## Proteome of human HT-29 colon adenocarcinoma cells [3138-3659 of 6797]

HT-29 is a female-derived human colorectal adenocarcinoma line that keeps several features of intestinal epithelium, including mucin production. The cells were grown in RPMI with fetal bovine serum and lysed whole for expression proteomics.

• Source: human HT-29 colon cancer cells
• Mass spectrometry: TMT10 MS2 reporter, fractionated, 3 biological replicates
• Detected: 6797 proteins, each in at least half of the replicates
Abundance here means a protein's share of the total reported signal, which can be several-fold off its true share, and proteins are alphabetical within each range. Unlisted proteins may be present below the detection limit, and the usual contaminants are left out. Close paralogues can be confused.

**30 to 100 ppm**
• A0A1P0AZG4
• AAGAB – Alpha- and gamma-adaptin-binding protein p34
• AAK1 – AP2-associated protein kinase 1
• AASDHPPT – L-aminoadipate-semialdehyde dehydrogenase-phosphopantetheinyl transferase
• ABHD16A – Phosphatidylserine lipase ABHD16A
• ACAD8 – Isobutyryl-CoA dehydrogenase, mitochondrial
• ACOT13 – Acyl-coenzyme A thioesterase 13
• ACSF2 – Medium-chain acyl-CoA ligase ACSF2, mitochondrial
• ADI1 – Acireductone dioxygenase
• AGK – Acylglycerol kinase, mitochondrial
• AGPAT5 – 1-acyl-sn-glycerol-3-phosphate acyltransferase epsilon
• AGR3 – Anterior gradient protein 3
• AK4 – Adenylate kinase 4, mitochondrial
• AKT2 – RAC-beta serine/threonine-protein kinase
• ALDOC – Fructose-bisphosphate aldolase C
• ALG1 – Chitobiosyldiphosphodolichol beta-mannosyltransferase
• ANKMY2 – Ankyrin repeat and MYND domain-containing protein 2
• ANO6 – Anoctamin-6
• AP1AR – AP-1 complex-associated regulatory protein
• APOL2 – Apolipoprotein L2
• APP – Amyloid-beta precursor protein
• ARHGAP11A – Rho GTPase-activating protein 11A
• ARID1B – AT-rich interactive domain-containing protein 1B
• ARPC5L – Actin-related protein 2/3 complex subunit 5-like protein
• ATAD1 – Outer mitochondrial transmembrane helix translocase
• ATG5 – Autophagy protein 5
• ATN1 – Atrophin-1
• ATP6V0A2 – V-type proton ATPase 116 kDa subunit a 2
• ATP6V1B1 – V-type proton ATPase subunit B, kidney isoform
• ATP6V1B2 – V-type proton ATPase subunit B, brain isoform
• ATP6V1E1/ATP6V1E2 – V-type proton ATPase subunit E 1
• AZGP1 – Zinc-alpha-2-glycoprotein
• BECN1 – Beclin-1
• BIRC2 – Baculoviral IAP repeat-containing protein 2
• BRCA1 – Breast cancer type 1 susceptibility protein
• BRD2 – Bromodomain-containing protein 2
• BRD8 – Bromodomain-containing protein 8
• BRMS1L – Breast cancer metastasis-suppressor 1-like protein
• BSDC1 – BSD domain-containing protein 1
• BUD23 – 18S rRNA (guanine-N(7))-methyltransferase
• C19orf47 – Uncharacterized protein C19orf47
• C1orf174 – UPF0688 protein C1orf174
• C6orf132 – Uncharacterized protein C6orf132
• CAB39L – Calcium-binding protein 39-like
• CANT1 – Soluble calcium-activated nucleotidase 1
• CAPS – Calcyphosin
• CARM1 – Histone-arginine methyltransferase CARM1
• CBL – E3 ubiquitin-protein ligase CBL
• CBX4 – E3 SUMO-protein ligase CBX4
• CCDC25 – Coiled-coil domain-containing protein 25
• CCDC88A – Girdin
• CCNA2 – Cyclin-A2
• CCNB1 – G2/mitotic-specific cyclin-B1
• CD47 – Leukocyte surface antigen CD47
• CD9 – CD9 antigen
• CDC20 – Cell division cycle protein 20 homolog
• CDC45 – Cell division control protein 45 homolog
• CDCA2 – Cell division cycle-associated protein 2
• CDCP1 – CUB domain-containing protein 1
• CDK5RAP3 – CDK5 regulatory subunit-associated protein 3
• CDK6 – Cyclin-dependent kinase 6
• CDK7 – Cyclin-dependent kinase 7
• CDKAL1 – Threonylcarbamoyladenosine tRNA methylthiotransferase
• CDKN2A – Tumor suppressor ARF
• CEP135 – Centrosomal protein of 135 kDa
• CHMP3 – Charged multivesicular body protein 3
• CHMP4C – Charged multivesicular body protein 4c
• CHTF18 – Chromosome transmission fidelity protein 18 homolog
• CISD1 – CDGSH iron-sulfur domain-containing protein 1
• CISD2 – CDGSH iron-sulfur domain-containing protein 2
• CLASP2 – CLIP-associating protein 2
• CLPTM1L – Lipid scramblase CLPTM1L
• CLSPN – Claspin
• COA6 – Cytochrome c oxidase assembly factor 6 homolog
• COBLL1 – Cordon-bleu protein-like 1
• COG3 – Conserved oligomeric Golgi complex subunit 3
• COL17A1 – Collagen alpha-1(XVII) chain
• COMMD9 – COMM domain-containing protein 9
• COPS7A – COP9 signalosome complex subunit 7a
• COPS7B – COP9 signalosome complex subunit 7b
• COQ8B – Atypical kinase COQ8B, mitochondrial
• COQ9 – Ubiquinone biosynthesis protein COQ9, mitochondrial
• CORO2A – Coronin-2A
• COX16/SYNJ2BP – Cytochrome c oxidase assembly protein COX16 homolog, mitochondrial
• CRELD2 – Protein disulfide isomerase CRELD2
• CRYBG2 – Beta/gamma crystallin domain-containing protein 2
• CSNK1D – Casein kinase I isoform delta
• CSNK2A2 – Casein kinase II subunit alpha'
• CSPG4 – Chondroitin sulfate proteoglycan 4
• CTU2 – Cytoplasmic tRNA 2-thiolation protein 2
• CUTA – Protein CutA
• CYP51A1 – Lanosterol 14-alpha demethylase
• DAPK3 – Death-associated protein kinase 3
• DARS2 – Aspartate--tRNA ligase, mitochondrial
• DAXX – Death domain-associated protein 6
• DBI – Acyl-CoA-binding protein
• DCAF16 – DDB1- and CUL4-associated factor 16
• DCK – Deoxycytidine kinase
• DCP1A – mRNA-decapping enzyme 1A
• DCTPP1 – dCTP pyrophosphatase 1
• DDRGK1 – DDRGK domain-containing protein 1
• DDX51 – ATP-dependent RNA helicase DDX51
• DERPC – Decreased expression in renal and prostate cancer protein
• DHODH – Dihydroorotate dehydrogenase (quinone), mitochondrial
• DICER1 – Endoribonuclease Dicer
• DIMT1 – Dimethyladenosine transferase
• DKK1 – Dickkopf-related protein 1
• DLG5 – Disks large homolog 5
• DNAJA4 – DnaJ homolog subfamily A member 4
• DOCK9 – Dedicator of cytokinesis protein 9
• DPM1 – Dolichol-phosphate mannosyltransferase subunit 1
• DPP4 – Dipeptidyl peptidase 4
• DPY30 – Protein dpy-30 homolog
• DRG2 – Developmentally-regulated GTP-binding protein 2
• DSN1 – Kinetochore-associated protein DSN1 homolog
• DVL2 – Segment polarity protein dishevelled homolog DVL-2
• ECD – Protein ecdysoneless homolog
• EEF1E1 – Eukaryotic translation elongation factor 1 epsilon-1
• EEF2K – Eukaryotic elongation factor 2 kinase
• EFR3A – Protein EFR3 homolog A
• EIF2B2 – Translation initiation factor eIF2B subunit beta
• EIF4E – Eukaryotic translation initiation factor 4E
• ELF2 – ETS-related transcription factor Elf-2
• ELP4 – Elongator complex protein 4
• EMC6 – ER membrane protein complex subunit 6
• ENO2 – Gamma-enolase
• ERCC5 – DNA excision repair protein ERCC-5
• ERLIN1 – Erlin-1
• ERVK3-1 – Endogenous retrovirus group K3 member 1
• EXO1 – Exonuclease 1
• EXOC6 – Exocyst complex component 6
• EXOC6B – Exocyst complex component 6B
• EXOSC6 – Exosome complex component MTR3
• EXOSC7 – Exosome complex component RRP42
• EXOSC8 – Exosome complex component RRP43
• EXPH5 – Exophilin-5
• EXT2 – Exostosin-2
• FABP1 – Fatty acid-binding protein, liver
• FAM83D – Protein FAM83D
• FARP1 – FERM, ARHGEF and pleckstrin domain-containing protein 1
• FASTKD2 – FAST kinase domain-containing protein 2, mitochondrial
• FBXO28 – F-box only protein 28
• FN1 – Fibronectin
• FRYL – Protein furry homolog-like
• FTO – Alpha-ketoglutarate-dependent dioxygenase FTO
• FUCA2 – Plasma alpha-L-fucosidase
• FXR2 – RNA-binding protein FXR2
• GABPA – GA-binding protein alpha chain
• GABPB1 – GA-binding protein subunit beta-1
• GATD3 – Glutamine amidotransferase-like class 1 domain-containing protein 3, mitochondrial
• GEMIN4 – Gem-associated protein 4
• GET4 – Golgi to ER traffic protein 4 homolog
• GGA1 – ADP-ribosylation factor-binding protein GGA1
• GGA2 – ADP-ribosylation factor-binding protein GGA2
• GINS4 – DNA replication complex GINS protein SLD5
• GIPC1 – PDZ domain-containing protein GIPC1
• GIT2 – ARF GTPase-activating protein GIT2
• GLA – Alpha-galactosidase A
• GLO1 – Lactoylglutathione lyase
• GMIP – GEM-interacting protein
• GMNN – Geminin
• GNAI3 – Guanine nucleotide-binding protein G(i) subunit alpha-3
• GNE – Bifunctional UDP-N-acetylglucosamine 2-epimerase/N-acetylmannosamine kinase
• GNG12 – Guanine nucleotide-binding protein G(I)/G(S)/G(O) subunit gamma-12
• GOLGA7 – Golgin subfamily A member 7
• GON4L – GON-4-like protein
• GPAT3 – Glycerol-3-phosphate acyltransferase 3
• GPD1 – Glycerol-3-phosphate dehydrogenase [NAD(+)], cytoplasmic
• GPD1L – Glycerol-3-phosphate dehydrogenase 1-like protein
• GPHN – Gephyrin
• GRHPR – Glyoxylate reductase/hydroxypyruvate reductase
• GRPEL2 – GrpE protein homolog 2, mitochondrial
• GSTCD – Glutathione S-transferase C-terminal domain-containing protein
• GTF3C3 – General transcription factor 3C polypeptide 3
• GULP1 – PTB domain-containing engulfment adapter protein 1
• H3-3A – Histone H3.3
• HACD2 – Very-long-chain (3R)-3-hydroxyacyl-CoA dehydratase 2
• HACD3 – Very-long-chain (3R)-3-hydroxyacyl-CoA dehydratase 3
• HCCS – Holocytochrome c-type synthase
• HECTD3 – E3 ubiquitin-protein ligase HECTD3
• HEPH – Hephaestin
• HERC4 – Probable E3 ubiquitin-protein ligase HERC4
• HIBADH – 3-hydroxyisobutyrate dehydrogenase, mitochondrial
• HLCS – Biotin--protein ligase
• HMGCR – 3-hydroxy-3-methylglutaryl-coenzyme A reductase
• HOOK3 – Protein Hook homolog 3
• HPCAL1/HPCA – Hippocalcin-like protein 1
• HS2ST1 – Heparan sulfate 2-O-sulfotransferase 1
• HSPA6/HSPA7 – Heat shock 70 kDa protein 6
• IAH1 – Isoamyl acetate-hydrolyzing esterase 1 homolog
• ICAM1 – Intercellular adhesion molecule 1
• ICE2 – Little elongation complex subunit 2
• IDH3G – Isocitrate dehydrogenase [NAD] subunit gamma, mitochondrial
• IGFBP6 – Insulin-like growth factor-binding protein 6
• ILVBL – 2-hydroxyacyl-CoA lyase 2
• INTS11 – Integrator complex subunit 11
• ITGA1 – Integrin alpha-1
• ITPKC – Inositol-trisphosphate 3-kinase C
• ITPR2 – Inositol 1,4,5-trisphosphate-gated calcium channel ITPR2
• ITPRID2 – Protein ITPRID2
• KAT2A – Histone acetyltransferase KAT2A
• KAT8 – Histone acetyltransferase KAT8
• KCMF1 – E3 ubiquitin-protein ligase KCMF1
• KCTD9 – BTB/POZ domain-containing protein KCTD9
• KDSR – 3-ketodihydrosphingosine reductase
• KIAA0319L – Dyslexia-associated protein KIAA0319-like protein
• KIF13B – Kinesin-like protein KIF13B
• KIF5A – Kinesin heavy chain isoform 5A
• KIFBP – KIF-binding protein
• KLF5 – Krueppel-like factor 5
• KRIT1 – Krev interaction trapped protein 1
• KYAT3 – Kynurenine--oxoglutarate transaminase 3
• L1RE1 – LINE-1 retrotransposable element ORF1 protein
• LAS1L – Ribosomal biogenesis protein LAS1L
• LCMT1 – Leucine carboxyl methyltransferase 1
• LEMD2 – LEM domain-containing protein 2
• LENG1 – Leukocyte receptor cluster member 1
• LEO1 – RNA polymerase-associated protein LEO1
• LMBRD2 – G-protein coupled receptor-associated protein LMBRD2
• LNPEP – Leucyl-cystinyl aminopeptidase
• LPCAT1 – Lysophosphatidylcholine acyltransferase 1
• LPCAT2 – Lysophosphatidylcholine acyltransferase 2
• LPIN2 – Phosphatidate phosphatase LPIN2
• LPXN – Leupaxin
• LRATD2 – Protein LRATD2
• LRIF1 – Ligand-dependent nuclear receptor-interacting factor 1
• LRRC8C – Volume-regulated anion channel subunit LRRC8C
• LSM2 – U6 snRNA-associated Sm-like protein LSm2
• MACO1 – Macoilin
• MADD – MAP kinase-activating death domain protein
• MAEA – E3 ubiquitin-protein transferase MAEA
• MAGI1 – Membrane-associated guanylate kinase, WW and PDZ domain-containing protein 1
• MAIP1 – m-AAA protease-interacting protein 1, mitochondrial
• MALT1 – Mucosa-associated lymphoid tissue lymphoma translocation protein 1
• MAOA – Amine oxidase [flavin-containing] A
• MAP7D3 – MAP7 domain-containing protein 3
• MAPK14 – Mitogen-activated protein kinase 14
• MARK3 – MAP/microtubule affinity-regulating kinase 3
• MASTL – Serine/threonine-protein kinase greatwall
• MBD3 – Methyl-CpG-binding domain protein 3
• MBOAT7 – Membrane-bound acylglycerophosphatidylinositol O-acyltransferase MBOAT7
• MCM10 – Protein MCM10 homolog
• ME2 – NAD-dependent malic enzyme, mitochondrial
• MED22 – Mediator of RNA polymerase II transcription subunit 22
• MED30 – Mediator of RNA polymerase II transcription subunit 30
• MEMO1 – Protein MEMO1
• METTL14 – N(6)-adenosine-methyltransferase non-catalytic subunit METTL14
• METTL16 – RNA N(6)-adenosine-methyltransferase METTL16
• METTL3 – N(6)-adenosine-methyltransferase catalytic subunit METTL3
• MFN1 – Mitofusin-1
• MICAL1 – [F-actin]-monooxygenase MICAL1
• MICAL3 – [F-actin]-monooxygenase MICAL3
• MICU1 – Calcium uptake protein 1, mitochondrial
• MIDEAS – Mitotic deacetylase-associated SANT domain protein
• MIOS – GATOR2 complex protein MIOS
• MLLT1 – Protein ENL
• MNAT1 – CDK-activating kinase assembly factor MAT1
• MND1 – Meiotic nuclear division protein 1 homolog
• MOB1A/MOB1B – MOB kinase activator 1A
• MOCS2 – Molybdopterin synthase catalytic subunit
• MORC3 – MORC family CW-type zinc finger protein 3
• MRM1 – rRNA methyltransferase 1, mitochondrial
• MRPL14 – Large ribosomal subunit protein uL14m
• MRPL19 – Large ribosomal subunit protein bL19m
• MRPL9 – Large ribosomal subunit protein bL9m
• MRPS2 – Small ribosomal subunit protein uS2m
• MRPS21 – Small ribosomal subunit protein bS21m
• MRPS23 – Small ribosomal subunit protein mS23
• MRTFB – Myocardin-related transcription factor B
• MSI2 – RNA-binding protein Musashi homolog 2
• MTA1 – Metastasis-associated protein MTA1
• MTERF3 – Transcription termination factor 3, mitochondrial
• MTG1 – Mitochondrial ribosome-associated GTPase 1
• MTMR10 – Myotubularin-related protein 10
• MYCBP – c-Myc-binding protein
• MYEF2 – Myelin expression factor 2
• N4BP3 – NEDD4-binding protein 3
• NACC1 – Nucleus accumbens-associated protein 1
• NADK2 – NAD kinase 2, mitochondrial
• NADSYN1 – Glutamine-dependent NAD(+) synthetase
• NAE1 – NEDD8-activating enzyme E1 regulatory subunit
• NCAPH2 – Condensin-2 complex subunit H2
• NCSTN – Nicastrin
• NDE1 – Nuclear distribution protein nudE homolog 1
• NDRG3 – Protein NDRG3
• NDUFA8 – NADH dehydrogenase [ubiquinone] 1 alpha subcomplex subunit 8
• NDUFA9 – NADH dehydrogenase [ubiquinone] 1 alpha subcomplex subunit 9, mitochondrial
• NDUFAF7 – Protein arginine methyltransferase NDUFAF7, mitochondrial
• NDUFV2 – NADH dehydrogenase [ubiquinone] flavoprotein 2, mitochondrial
• NFIC – Nuclear factor 1 C-type
• NIN – Ninein
• NKTR – NK-tumor recognition protein
• NMNAT1 – Nicotinamide/nicotinic acid mononucleotide adenylyltransferase 1
• NMRAL1 – NmrA-like family domain-containing protein 1
• NOL12 – Nucleolar protein 12
• NOP9 – Nucleolar protein 9
• NOPCHAP1 – NOP protein chaperone 1
• NOTCH1 – Neurogenic locus notch homolog protein 1
• NOVA2 – RNA-binding protein Nova-2
• NPC2 – NPC intracellular cholesterol transporter 2
• NSMCE1 – Non-structural maintenance of chromosomes element 1 homolog
• NSUN5 – 28S rRNA (cytosine-C(5))-methyltransferase
• NUDT4 – Diphosphoinositol polyphosphate phosphohydrolase 2
• NUP58 – Nucleoporin p58/p45
• NUP62 – Nuclear pore glycoprotein p62
• OARD1 – ADP-ribose glycohydrolase OARD1
• OFD1 – Centriole and centriolar satellite protein OFD1
• ORC5 – Origin recognition complex subunit 5
• OTUD7B – OTU domain-containing protein 7B
• P3H1 – Prolyl 3-hydroxylase 1
• PACS1 – Phosphofurin acidic cluster sorting protein 1
• PALD1 – Paladin
• PALM2AKAP2 – PALM2-AKAP2 fusion protein
• PAM – Peptidyl-glycine alpha-amidating monooxygenase
• PARP2 – Poly [ADP-ribose] polymerase 2
• PAXX – Protein PAXX
• PCLAF – PCNA-associated factor
• PDCD2L – Programmed cell death protein 2-like
• PDCD6 – Programmed cell death protein 6
• PDCD7 – Programmed cell death protein 7
• PDE4DIP – Myomegalin
• PDPR – Pyruvate dehydrogenase phosphatase regulatory subunit, mitochondrial
• PDZK1 – Na(+)/H(+) exchange regulatory cofactor NHE-RF3
• PEAK1 – Inactive tyrosine-protein kinase PEAK1
• PEX1 – Peroxisomal ATPase PEX1
• PFDN4 – Prefoldin subunit 4
• PFKFB3 – 6-phosphofructo-2-kinase/fructose-2,6-bisphosphatase 3
• PGRMC1 – Membrane-associated progesterone receptor component 1
• PGRMC2 – Membrane-associated progesterone receptor component 2
• PHF2 – Lysine-specific demethylase PHF2
• PIK3CB – Phosphatidylinositol 4,5-bisphosphate 3-kinase catalytic subunit beta isoform
• PIK3R2 – Phosphatidylinositol 3-kinase regulatory subunit beta
• PITPNA – Phosphatidylinositol transfer protein alpha isoform
• PLAUR – Urokinase plasminogen activator surface receptor
• PLCD3 – 1-phosphatidylinositol 4,5-bisphosphate phosphodiesterase delta-3
• PLEK2 – Pleckstrin-2
• PLEKHA1 – Pleckstrin homology domain-containing family A member 1
• PLEKHG3 – Pleckstrin homology domain-containing family G member 3
• PLK1 – Serine/threonine-protein kinase PLK1
• PLOD2 – Procollagen-lysine,2-oxoglutarate 5-dioxygenase 2
• PMS1 – PMS1 protein homolog 1
• POFUT2 – GDP-fucose protein O-fucosyltransferase 2
• POGLUT1 – Protein O-glucosyltransferase 1
• POLA2 – DNA polymerase alpha subunit B
• POLG – DNA polymerase subunit gamma-1
• POLR1C – DNA-directed RNA polymerases I and III subunit RPAC1
• POLR1D – DNA-directed RNA polymerases I and III subunit RPAC2
• POLR2C – DNA-directed RNA polymerase II subunit RPB3
• POLR2E – DNA-directed RNA polymerases I, II, and III subunit RPABC1
• POLRMT – DNA-directed RNA polymerase, mitochondrial
• PPHLN1 – Periphilin 1
• PPIL2 – RING-type E3 ubiquitin-protein ligase PPIL2
• PPP1CB – Serine/threonine-protein phosphatase PP1-beta catalytic subunit
• PPP1R2/PPP1R2B – Protein phosphatase inhibitor 2
• PPP1R21 – Protein phosphatase 1 regulatory subunit 21
• PPP4C – Serine/threonine-protein phosphatase 4 catalytic subunit
• PPP4R3B – Serine/threonine-protein phosphatase 4 regulatory subunit 3B
• PPT1 – Palmitoyl-protein thioesterase 1
• PRIM2 – DNA primase large subunit
• PRKCA – Protein kinase C alpha type
• PRKRIP1 – PRKR-interacting protein 1
• PROSER2 – Proline and serine-rich protein 2
• PRPSAP2 – Phosphoribosyl pyrophosphate synthase-associated protein 2
• PRR14L – Protein PRR14L
• PRRC1 – Protein PRRC1
• PSMB3 – Proteasome subunit beta type-3
• PSMB5 – Proteasome subunit beta type-5
• PSMB6 – Proteasome subunit beta type-6
• PSMD10 – 26S proteasome non-ATPase regulatory subunit 10
• PTBP3 – Polypyrimidine tract-binding protein 3
• PTCD1 – Pentatricopeptide repeat-containing protein 1, mitochondrial
• PTP4A2 – Protein tyrosine phosphatase type IVA 2
• PTPN13 – Tyrosine-protein phosphatase non-receptor type 13
• PURA – Transcriptional activator protein Pur-alpha
• PYCARD – Apoptosis-associated speck-like protein containing a CARD
• RAB25 – Ras-related protein Rab-25
• RAB3D – Ras-related protein Rab-3D
• RABGEF1 – Rab5 GDP/GTP exchange factor
• RABL6 – Rab-like protein 6
• RAD18 – E3 ubiquitin-protein ligase RAD18
• RAD23A – UV excision repair protein RAD23 homolog A
• RAD54B – DNA repair and recombination protein RAD54B
• RALBP1 – RalA-binding protein 1
• RANBP3 – Ran-binding protein 3
• RASSF7 – Ras association domain-containing protein 7
• RBIS – Ribosomal biogenesis factor
• RBM12B – RNA-binding protein 12B
• RBM42 – RNA-binding protein 42
• RCHY1 – RING finger and CHY zinc finger domain-containing protein 1
• REEP6 – Receptor expression-enhancing protein 6
• RETSAT – All-trans-retinol 13,14-reductase
• RIN1 – Ras and Rab interactor 1
• RMDN1 – Regulator of microtubule dynamics protein 1
• RMDN3 – Regulator of microtubule dynamics protein 3
• RNASEL – 2-5A-dependent ribonuclease
• RNF169 – E3 ubiquitin-protein ligase RNF169
• RNF31 – E3 ubiquitin-protein ligase RNF31
• RNGTT – mRNA-capping enzyme
• RPA2 – Replication protein A 32 kDa subunit
• RPS26/RPS26P11 – Small ribosomal subunit protein eS26
• RPS27L – Ribosomal protein eS27-like
• RPTOR – Regulatory-associated protein of mTOR
• RSRC1 – Serine/Arginine-related protein 53
• RWDD1 – RWD domain-containing protein 1
• RXRA/RXRG – Retinoic acid receptor RXR-alpha
• SAMM50 – Sorting and assembly machinery component 50 homolog
• SASS6 – Spindle assembly abnormal protein 6 homolog
• SCARB1 – Scavenger receptor class B member 1
• SDF2L1 – Stromal cell-derived factor 2-like protein 1
• SDSL – Serine dehydratase-like
• SECISBP2L – Selenocysteine insertion sequence-binding protein 2-like
• SEMA4B – Semaphorin-4B
• SERPINB9 – Serpin B9
• SFMBT1 – Scm-like with four MBT domains protein 1
• SFT2D2 – Vesicle transport protein SFT2B
• SHC1 – SHC-transforming protein 1
• SIL1 – Nucleotide exchange factor SIL1
• SINHCAF – SIN3-HDAC complex-associated factor
• SIRT1 – NAD-dependent protein deacetylase sirtuin-1
• SKA3 – Spindle and kinetochore-associated protein 3
• SLBP – Histone RNA hairpin-binding protein
• SLC25A19 – Mitochondrial thiamine pyrophosphate carrier
• SLC35B2 – Adenosine 3'-phospho 5'-phosphosulfate transporter 1
• SLC67A1 – Solute carrier family 67 member A1
• SMG6 – Telomerase-binding protein EST1A
• SNIP1 – Smad nuclear-interacting protein 1
• SNRPC – U1 small nuclear ribonucleoprotein C
• SNRPG/SNRPGP15 – Small nuclear ribonucleoprotein G
• SNTB2 – Beta-2-syntrophin
• SNX29 – Sorting nexin-29
• SOD2 – Superoxide dismutase [Mn], mitochondrial
• SOS1 – Son of sevenless homolog 1
• SOWAHC – Ankyrin repeat domain-containing protein SOWAHC
• SP100 – Nuclear autoantigen Sp-100
• SPAST – Spastin
• SPCS3 – Signal peptidase complex subunit 3
• SPDL1 – Protein Spindly
• SPIN1 – Spindlin-1
• SQLE – Squalene monooxygenase
• SRP19 – Signal recognition particle 19 kDa protein
• STAMBPL1 – AMSH-like protease
• STAU2 – Double-stranded RNA-binding protein Staufen homolog 2
• STIM1 – Stromal interaction molecule 1
• STRN3 – Striatin-3
• STRN4 – Striatin-4
• STX17 – Syntaxin-17
• STXBP6 – Syntaxin-binding protein 6
• SUMF2 – Inactive C-alpha-formylglycine-generating enzyme 2
• SYNGR2 – Synaptogyrin-2
• SZRD1 – SUZ RNA-binding domain-containing
• TAB1 – TGF-beta-activated kinase 1 and MAP3K7-binding protein 1
• TACSTD2 – Tumor-associated calcium signal transducer 2
• TAF12 – Transcription initiation factor TFIID subunit 12
• TANC1 – Protein TANC1
• TARS2 – Threonine--tRNA ligase, mitochondrial
• TBC1D13 – TBC1 domain family member 13
• TBC1D2 – TBC1 domain family member 2A
• TENT4B – Terminal nucleotidyltransferase 4B
• TEX30 – Testis-expressed protein 30
• THBS1 – Thrombospondin-1
• TJAP1 – Tight junction-associated protein 1
• TLN2 – Talin-2
• TMA16 – Translation machinery-associated protein 16
• TMED7 – Transmembrane emp24 domain-containing protein 7
• TMEM30A – Cell cycle control protein 50A
• TMLHE – Trimethyllysine dioxygenase, mitochondrial
• TNIP1 – TNFAIP3-interacting protein 1
• TNIP2 – TNFAIP3-interacting protein 2
• TPD52L1 – Tumor protein D53
• TRAPPC3 – Trafficking protein particle complex subunit 3
• TRAPPC8 – Trafficking protein particle complex subunit 8
• TRIO – Triple functional domain protein
• TRMT112 – Multifunctional methyltransferase subunit TRM112-like protein
• TRMT5 – tRNA (guanine(37)-N(1))-methyltransferase
• TRMU – Mitochondrial tRNA-specific 2-thiouridylase 1
• TRUB1 – Pseudouridylate synthase TRUB1
• TTC17 – Tetratricopeptide repeat protein 17
• TTC9C – Tetratricopeptide repeat protein 9C
• TTF1 – Transcription termination factor 1
• TUT1 – Speckle targeted PIP5K1A-regulated poly(A) polymerase
• TUT4 – Terminal uridylyltransferase 4
• UBA3 – NEDD8-activating enzyme E1 catalytic subunit
• UBE2I – SUMO-conjugating enzyme UBC9
• UBE2R2 – Ubiquitin-conjugating enzyme E2 R2
• UBL4A – Ubiquitin-like protein 4A
• UBQLN4 – Ubiquilin-4
• URGCP – Up-regulator of cell proliferation
• UROD – Uroporphyrinogen decarboxylase
• USP1 – Ubiquitin carboxyl-terminal hydrolase 1
• USP19 – Ubiquitin carboxyl-terminal hydrolase
• USP34 – Ubiquitin carboxyl-terminal hydrolase 34
• UTP25 – U3 small nucleolar RNA-associated protein 25 homolog
• VAMP3 – Vesicle-associated membrane protein 3
• VIRMA – Protein virilizer homolog
• VPS16 – Vacuolar protein sorting-associated protein 16 homolog
• VPS28 – Vacuolar protein sorting-associated protein 28 homolog
• VPS51 – Vacuolar protein sorting-associated protein 51 homolog
• WASHC4 – WASH complex subunit 4
• WBP4 – WW domain-binding protein 4
• WDR18 – WD repeat-containing protein 18
• WDR26 – WD repeat-containing protein 26
• WDR5 – WD repeat-containing protein 5
• WDR74 – WD repeat-containing protein 74
• WDR77 – Methylosome protein WDR77
• WWP2 – NEDD4-like E3 ubiquitin-protein ligase WWP2
• YEATS2 – YEATS domain-containing protein 2
• YTHDF3 – YTH domain-containing family protein 3
• ZBTB7A – Zinc finger and BTB domain-containing protein 7A
• ZNF280C – Zinc finger protein 280C
• ZNF330 – Zinc finger protein 330
• ZNF451 – E3 SUMO-protein ligase ZNF451
• ZNF462 – Zinc finger protein 462
• ZNF48 – Zinc finger protein 48
• ZNF483 – Zinc finger protein 483
• ZNF512 – Zinc finger protein 512
• ZNF644 – Zinc finger protein 644
• ZNF687 – Zinc finger protein 687
• ZNF703 – Zinc finger protein 703
• ZNF845/ZNF701 – Zinc finger protein 845
• ZNG1E/ZNG1C/ZNG1F – Zinc-regulated GTPase metalloprotein activator 1E
• ZNRF2 – E3 ubiquitin-protein ligase ZNRF2
• ZW10 – Centromere/kinetochore protein zw10 homolog